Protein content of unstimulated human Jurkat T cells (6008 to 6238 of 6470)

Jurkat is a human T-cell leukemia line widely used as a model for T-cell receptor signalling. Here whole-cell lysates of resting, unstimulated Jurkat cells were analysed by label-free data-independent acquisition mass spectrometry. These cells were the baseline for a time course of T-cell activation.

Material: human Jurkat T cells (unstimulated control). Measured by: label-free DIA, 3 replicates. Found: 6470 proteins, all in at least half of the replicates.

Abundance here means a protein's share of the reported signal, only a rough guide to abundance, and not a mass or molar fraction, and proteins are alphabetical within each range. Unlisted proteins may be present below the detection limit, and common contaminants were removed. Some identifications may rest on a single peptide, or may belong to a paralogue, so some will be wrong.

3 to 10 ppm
• ABRAXAS1 BRCA1-A complex subunit Abraxas 1 [Q6UWZ7]
• ADAM9 Disintegrin and metalloproteinase domain-containing protein 9 [Q13443]
• AGFG2 Arf-GAP domain and FG repeat-containing protein 2 [O95081]
• ANKRD50 Ankyrin repeat domain-containing protein 50 [Q9ULJ7]
• AP4B1 AP-4 complex subunit beta-1 [Q9Y6B7]
• ARSB Arylsulfatase B [P15848]
• BARGIN/SH3BP1 Bargin [Q6ZT62]
• BCL7B B-cell CLL/lymphoma 7 protein family member B [Q9BQE9]
• BIRC2 Baculoviral IAP repeat-containing protein 2 [Q13490]
• C15orf61 Uncharacterized protein C15orf61 [A6NNL5]
• C9orf72 Guanine nucleotide exchange factor C9orf72 [Q96LT7]
• CAMSAP3 Calmodulin-regulated spectrin-associated protein 3 [Q9P1Y5]
• CEP72 Centrosomal protein of 72 kDa [Q9P209]
• CLASRP CLK4-associating serine/arginine rich protein [Q8N2M8]
• CNTRL Centriolin [Q7Z7A1]
• COQ7 NADPH-dependent 3-demethoxyubiquinone 3-hydroxylase, mitochondrial [Q99807]
• COX7A2L Cytochrome c oxidase subunit 7A2-like, mitochondrial [O14548]
• CTSW Cathepsin W [P56202]
• CYBA Cytochrome b-245 light chain [P13498]
• DCUN1D3 DCN1-like protein 3 [Q8IWE4]
• DDX11 ATP-dependent DNA helicase DDX11 [Q96FC9]
• DDX28 Probable ATP-dependent RNA helicase DDX28 [Q9NUL7]
• DTWD1 tRNA-uridine aminocarboxypropyltransferase 1 [Q8N5C7]
• DUSP11 RNA/RNP complex-1-interacting phosphatase [O75319]
• EMSY BRCA2-interacting transcriptional repressor EMSY [Q7Z589]
• EPC1 Enhancer of polycomb homolog 1 [Q9H2F5]
• GFM2 Ribosome-releasing factor 2, mitochondrial [Q969S9]
• GGNBP2 Gametogenetin-binding protein 2 [Q9H3C7]
• GPR180 Integral membrane protein GPR180 [Q86V85]
• GPSM1 G-protein-signaling modulator 1 [Q86YR5]
• GZF1 GDNF-inducible zinc finger protein 1 [Q9H116]
• IGF1R Insulin-like growth factor 1 receptor [P08069]
• ITFG2 KICSTOR complex protein ITFG2 [Q969R8]
• ITM2B Integral membrane protein 2B [Q9Y287]
• KANK2 KN motif and ankyrin repeat domain-containing protein 2 [Q63ZY3]
• KCTD16/KCTD8 BTB/POZ domain-containing protein KCTD16 [Q68DU8]
• KDM6A Lysine-specific demethylase 6A [O15550]
• KIRREL1 Kin of IRRE-like protein 1 [Q96J84]
• KLHL22 Kelch-like protein 22 [Q53GT1]
• KLHL26 Kelch-like protein 26 [Q53HC5]
• LPCAT2 Lysophosphatidylcholine acyltransferase 2 [Q7L5N7]
• LRIF1 Ligand-dependent nuclear receptor-interacting factor 1 [Q5T3J3]
• LRRC14 Leucine-rich repeat-containing protein 14 [Q15048]
• LZTS1 Leucine zipper putative tumor suppressor 1 [Q9Y250]
• MEAK7 MTOR-associated protein MEAK7 [Q6P9B6]
• MED9 Mediator of RNA polymerase II transcription subunit 9 [Q9NWA0]
• MGAT1 Alpha-1,3-mannosyl-glycoprotein 2-beta-N-acetylglucosaminyltransferase [P26572]
• MLLT10 Protein AF-10 [P55197]
• MTSS2 Protein MTSS 2 [Q765P7]
• MUS81 Structure-specific endonuclease subunit MUS81 [Q96NY9]
• MVB12B Multivesicular body subunit 12B [Q9H7P6]
• NCKAP1 Nck-associated protein 1 [Q9Y2A7]
• P2RY8 S-geranylgeranyl-glutathione receptor P2RY8 [Q86VZ1]
• PAFAH2 Platelet-activating factor acetylhydrolase 2, cytoplasmic [Q99487]
• PHLDB3 Pleckstrin homology-like domain family B member 3 [Q6NSJ2]
• PIK3C2B Phosphatidylinositol 4-phosphate 3-kinase C2 domain-containing subunit beta [O00750]
• PIMREG Protein PIMREG [Q9BSJ6]
• PLAUR Urokinase plasminogen activator surface receptor [Q03405]
• PMS2P11 Putative postmeiotic segregation increased 2-like protein 11 [Q13670]
• POLR3D DNA-directed RNA polymerase III subunit RPC4 [P05423]
• POMK Protein O-mannose kinase [Q9H5K3]
• PTPN18 Tyrosine-protein phosphatase non-receptor type 18 [Q99952]
• R3HDM1 R3H domain-containing protein 1 [Q15032]
• RAB3IP Rab-3A-interacting protein [Q96QF0]
• RBIS Ribosomal biogenesis factor [Q8N0T1]
• RGS3 Regulator of G-protein signaling 3 [P49796]
• RNF170 E3 ubiquitin-protein ligase RNF170 [Q96K19]
• RPS6KA4 Ribosomal protein S6 kinase alpha-4 [O75676]
• RUBCN Run domain Beclin-1-interacting and cysteine-rich domain-containing protein [Q92622]
• SCAP Sterol regulatory element-binding protein cleavage-activating protein [Q12770]
• SCMH1 Polycomb protein SCMH1 [Q96GD3]
• SEMA7A Semaphorin-7A [O75326]
• SERPINB2 Plasminogen activator inhibitor 2 [P05120]
• SETDB1 Histone-lysine N-methyltransferase SETDB1 [Q15047]
• SH3PXD2A SH3 and PX domain-containing protein 2A [Q5TCZ1]
• SHFL Shiftless antiviral inhibitor of ribosomal frameshifting protein [Q9NUL5]
• SLC17A5 Sialin [Q9NRA2]
• SLC41A3 Solute carrier family 41 member 3 [Q96GZ6]
• SLC5A6 Sodium-dependent multivitamin transporter [Q9Y289]
• SPACA9 Sperm acrosome-associated protein 9 [Q96E40]
• SRSF8 Serine/arginine-rich splicing factor 8 [Q9BRL6]
• STXBP4 Syntaxin-binding protein 4 [Q6ZWJ1]
• TADA3 Transcriptional adapter 3 [O75528]
• THADA tRNA (32-2'-O)-methyltransferase regulator THADA [Q6YHU6]
• TMEM120A Transmembrane protein 120A [Q9BXJ8]
• TRADD Tumor necrosis factor receptor type 1-associated DEATH domain protein [Q15628]
• TRAF7 E3 ubiquitin-protein ligase TRAF7 [Q6Q0C0]
• TSPAN15 Tetraspanin-15 [O95858]
• TSR3 18S rRNA aminocarboxypropyltransferase [Q9UJK0]
• TTC17 Tetratricopeptide repeat protein 17 [Q96AE7]
• UBAP1 Ubiquitin-associated protein 1 [Q9NZ09]
• UBTD2 Ubiquitin domain-containing protein 2 [Q8WUN7]
• WASF2 Actin-binding protein WASF2 [Q9Y6W5]
• YAF2 YY1-associated factor 2 [Q8IY57]
• ZBTB24 Zinc finger and BTB domain-containing protein 24 [O43167]
• ZNF277 Zinc finger protein 277 [Q9NRM2]
• ZNF444 Zinc finger protein 444 [Q8N0Y2]
• ZNF446 Zinc finger protein 446 [Q9NWS9]
• ZNF574 Zinc finger protein 574 [Q6ZN55]
• ZNF658 Zinc finger protein 658 [Q5TYW1]
• ZNF773 Zinc finger protein 773 [Q6PK81]

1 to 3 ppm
• ABHD4 (Lyso)-N-acylphosphatidylethanolamine lipase [Q8TB40]
• ADARB1 Double-stranded RNA-specific editase 1 [P78563]
• ALAS1 5-aminolevulinate synthase, non-specific, mitochondrial [P13196]
• AP5Z1 AP-5 complex subunit zeta-1 [O43299]
• ATP23 Mitochondrial inner membrane protease ATP23 homolog [Q9Y6H3]
• ATXN1L Ataxin-1-like [P0C7T5]
• AZI2 5-azacytidine-induced protein 2 [Q9H6S1]
• BCL9 B-cell CLL/lymphoma 9 protein [O00512]
• BIRC3/BIRC2 Baculoviral IAP repeat-containing protein 3 [Q13489]
• CBFA2T2 Protein CBFA2T2 [O43439]
• CBFA2T3 Protein CBFA2T3 [O75081]
• CCDC138 Coiled-coil domain-containing protein 138 [Q96M89]
• CCDC14 Coiled-coil domain-containing protein 14 [Q49A88]
• CD55 Complement decay-accelerating factor [P08174]
• CDT1 DNA replication factor Cdt1 [Q9H211]
• CEP128 Centrosomal protein of 128 kDa [Q6ZU80]
• CEP57 Centrosomal protein of 57 kDa [Q86XR8]
• CEP63 Centrosomal protein of 63 kDa [Q96MT8]
• CHSY1 Chondroitin sulfate synthase 1 [Q86X52]
• CLIP4 CAP-Gly domain-containing linker protein 4 [Q8N3C7]
• CREG1 Protein CREG1 [O75629]
• DMBT1 Scavenger receptor cysteine-rich domain-containing protein DMBT1 [Q9UGM3]
• DTX2 Probable E3 ubiquitin-protein ligase DTX2 [Q86UW9]
• EDEM1 ER degradation-enhancing alpha-mannosidase-like protein 1 [Q92611]
• EHBP1L1 EH domain-binding protein 1-like protein 1 [Q8N3D4]
• EXO1 Exonuclease 1 [Q9UQ84]
• FAM241A Uncharacterized protein FAM241A [Q8N8J7]
• FBXO3 F-box only protein 3 [Q9UK99]
• FYN Tyrosine-protein kinase Fyn [P06241]
• GAS2L1 GAS2-like protein 1 [Q99501]
• GOLGA8IP/GOLGA8J/GOLGA8K/… Putative golgin subfamily A member 8I [A6NC78]
• HEMK2 Methyltransferase HEMK2 [Q9Y5N5]
• HOXB7 Homeobox protein Hox-B7 [P09629]
• ICA1 Islet cell autoantigen 1 [Q05084]
• IFITM1/IFITM3/IFITM2 Interferon-induced transmembrane protein 1 [P13164]
• IFNAR2 Interferon alpha/beta receptor 2 [P48551]
• IKBIP Inhibitor of nuclear factor kappa-B kinase-interacting protein [Q70UQ0]
• IKZF3 Zinc finger protein Aiolos [Q9UKT9]
• INO80B INO80 complex subunit B [Q9C086]
• JARID2 Protein Jumonji [Q92833]
• JMJD4 2-oxoglutarate and iron-dependent oxygenase JMJD4 [Q9H9V9]
• JMY Junction-mediating and -regulatory protein [Q8N9B5]
• KCTD17 BTB/POZ domain-containing protein KCTD17 [Q8N5Z5]
• KLHDC2 Kelch domain-containing protein 2 [Q9Y2U9]
• LATS1 Serine/threonine-protein kinase LATS1 [O95835]
• LRP8 Low-density lipoprotein receptor-related protein 8 [Q14114]
• MAU2 MAU2 chromatid cohesion factor homolog [Q9Y6X3]
• MED13L Mediator of RNA polymerase II transcription subunit 13-like [Q71F56]
• MEX3C RNA-binding E3 ubiquitin-protein ligase MEX3C [Q5U5Q3]
• MFN2 Mitofusin-2 [O95140]
• MGRN1 E3 ubiquitin-protein ligase MGRN1 [O60291]
• MSH6 DNA mismatch repair protein Msh6 [P52701]
• MT-CO3 Cytochrome c oxidase subunit 3 [P00414]
• MT1F Metallothionein-1F [P04733]
• MTERF3 Transcription termination factor 3, mitochondrial [Q96E29]
• NAA38 N-alpha-acetyltransferase 38, NatC auxiliary subunit [Q9BRA0]
• NDUFAF7 Protein arginine methyltransferase NDUFAF7, mitochondrial [Q7L592]
• NEPRO Nucleolus and neural progenitor protein [Q6NW34]
• NFAT5 Nuclear factor of activated T-cells 5 [O94916]
• NFYA Nuclear transcription factor Y subunit alpha [P23511]
• NKX3-1 Homeobox protein Nkx-3.1 [Q99801]
• PABIR1 PPP2R1A-PPP2R2A-interacting phosphatase regulator 1 [Q96E09]
• PAN3 PAN2-PAN3 deadenylation complex subunit PAN3 [Q58A45]
• PDE7A High affinity 3',5'-cyclic-AMP phosphodiesterase 7A [Q13946]
• PIBF1 Progesterone-induced-blocking factor 1 [Q8WXW3]
• PIGX GPI alpha-1,4-mannosyltransferase I, stabilizing subunit [Q8TBF5]
• PIK3CB Phosphatidylinositol 4,5-bisphosphate 3-kinase catalytic subunit beta isoform [P42338]
• PMAIP1 Phorbol-12-myristate-13-acetate-induced protein 1 [Q13794]
• POLM DNA-directed DNA/RNA polymerase mu [Q9NP87]
• PPFIBP1 Liprin-beta-1 [Q86W92]
• PRMT6 Protein arginine N-methyltransferase 6 [Q96LA8]
• PSTPIP1 Proline-serine-threonine phosphatase-interacting protein 1 [O43586]
• PTPRE Receptor-type tyrosine-protein phosphatase epsilon [P23469]
• PXN Paxillin [P49023]
• PYROXD1 Pyridine nucleotide-disulfide oxidoreductase domain-containing protein 1 [Q8WU10]
• QSER1 Glutamine and serine-rich protein 1 [Q2KHR3]
• RAB28 Ras-related protein Rab-28 [P51157]
• RAB37 Ras-related protein Rab-37 [Q96AX2]
• RAD51B DNA repair protein RAD51 homolog 2 [O15315]
• RASSF7 Ras association domain-containing protein 7 [Q02833]
• RDH10 Retinol dehydrogenase 10 [Q8IZV5]
• RNFT2 E3 ubiquitin-protein ligase RNFT2 [Q96EX2]
• RUNDC1 RUN domain-containing protein 1 [Q96C34]
• RUNX3 Runt-related transcription factor 3 [Q13761]
• SARAF Store-operated calcium entry-associated regulatory factor [Q96BY9]
• SEC14L2 SEC14-like protein 2 [O76054]
• SELENOW Selenoprotein W [P63302]
• SHKBP1 SH3KBP1-binding protein 1 [Q8TBC3]
• SLC35A1 CMP-sialic acid transporter [P78382]
• SLC35E2B Solute carrier family 35 member E2B [P0CK96]
• SMIM13 Small integral membrane protein 13 [P0DJ93]
• SOX4 Transcription factor SOX-4 [Q06945]
• SP9 Transcription factor Sp9 [P0CG40]
• SPCS1 Signal peptidase complex subunit 1 [Q9Y6A9]
• SPG7 Mitochondrial inner membrane m-AAA protease component paraplegin [Q9UQ90]
• SPRYD7 SPRY domain-containing protein 7 [Q5W111]
• SREK1IP1 Protein SREK1IP1 [Q8N9Q2]
• STK17A Serine/threonine-protein kinase 17A [Q9UEE5]
• SYN1 Synapsin-1 [P17600]
• TADA2B Transcriptional adapter 2-beta [Q86TJ2]
• TAF1A TATA box-binding protein-associated factor RNA polymerase I subunit A [Q15573]
• TAF9B Transcription initiation factor TFIID subunit 9B [Q9HBM6]
• TAOK2 Serine/threonine-protein kinase TAO2 [Q9UL54]
• TENT2 Poly(A) RNA polymerase GLD2 [Q6PIY7]
• TFE3 Transcription factor E3 [P19532]
• TMEM68 DGAT1/2-independent enzyme synthesizing storage lipids [Q96MH6]
• TNIP1 TNFAIP3-interacting protein 1 [Q15025]
• TNRC6C Trinucleotide repeat-containing gene 6C protein [Q9HCJ0]
• TP53I3 Quinone oxidoreductase PIG3 [Q53FA7]
• TRIO Triple functional domain protein [O75962]
• TTC9 Tetratricopeptide repeat protein 9A [Q92623]
• VAMP4 Vesicle-associated membrane protein 4 [O75379]
• VCPKMT Protein N-lysine methyltransferase METTL21D [Q9H867]
• WDR20 WD repeat-containing protein 20 [Q8TBZ3]
• XRCC3 DNA repair protein XRCC3 [O43542]
• ZBTB9 Zinc finger and BTB domain-containing protein 9 [Q96C00]
• ZDHHC18 Palmitoyltransferase ZDHHC18 [Q9NUE0]
• ZDHHC6 Palmitoyltransferase ZDHHC6 [Q9H6R6]
• ZFP90/ZNF845 Zinc finger protein 90 homolog [Q8TF47]
• ZMAT3 Zinc finger matrin-type protein 3 [Q9HA38]
• ZNF3 Zinc finger protein 3 [P17036]
• ZNF581 Zinc finger protein 581 [Q9P0T4]
• ZNF646 Zinc finger protein 646 [O15015]
• ZNF691 Zinc finger protein 691 [Q5VV52]
• ZNF708/ZNF66 Zinc finger protein 708 [P17019]
• ZNF74 Zinc finger protein 74 [Q16587]
• ZNF771 Zinc finger protein 771 [Q7L3S4]
• ZNF8 Zinc finger protein 8 [P17098]
• ZRSR2P1/ZRSR2 U2 small nuclear ribonucleoprotein auxiliary factor 35 kDa subunit-related protein 1 [Q15695]
• ZXDC Zinc finger protein ZXDC [Q2QGD7]